## Toxoplasma gondii TGGT1_203630 (ribosomal protein RPL44)

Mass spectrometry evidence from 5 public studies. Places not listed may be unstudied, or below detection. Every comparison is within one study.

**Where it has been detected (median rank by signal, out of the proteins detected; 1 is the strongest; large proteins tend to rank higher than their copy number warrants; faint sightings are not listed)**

- tachyzoites — no. 760 of 4400 (3 studies, 310 to 1600)
- cultured cells — no. 600 of 2600 (1 study)

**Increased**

- cultured human cells | Toxoplasma gondii infection vs uninfected | quantified only in infected (n=6)

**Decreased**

- Toxoplasma gondii GT1 tachyzoites purified from infected human foreskin fibroblast cultures | iron depletion (deferoxamine) vs control | 1.6× (n=3)